== Phosphatidylserine decarboxylase proenzyme (psd), Bacteroides thetaiotaomicron [Q8A5K8] ==

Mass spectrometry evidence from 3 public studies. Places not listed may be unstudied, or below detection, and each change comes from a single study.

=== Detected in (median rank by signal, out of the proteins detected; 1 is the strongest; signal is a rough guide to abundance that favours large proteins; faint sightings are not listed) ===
- cultured cells: no. 930 of 2000 (2 studies, 770 to 1100)

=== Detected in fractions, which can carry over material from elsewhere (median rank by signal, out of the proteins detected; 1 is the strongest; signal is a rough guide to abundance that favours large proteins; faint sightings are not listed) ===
- cultured cells, membranes: no. 330 of 3200 (1 study)

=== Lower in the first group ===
- egg-white protein vs glucose as sole carbon source [Bacteroides thetaiotaomicron VPI-5482 cultures in minimal medium]: 2.4× (n=3)
- mucin vs glucose as sole carbon source [Bacteroides thetaiotaomicron VPI-5482 cultures in minimal medium]: 2.9× (n=3)
- soy protein vs glucose as sole carbon source [Bacteroides thetaiotaomicron VPI-5482 cultures in minimal medium]: 2.7× (n=3)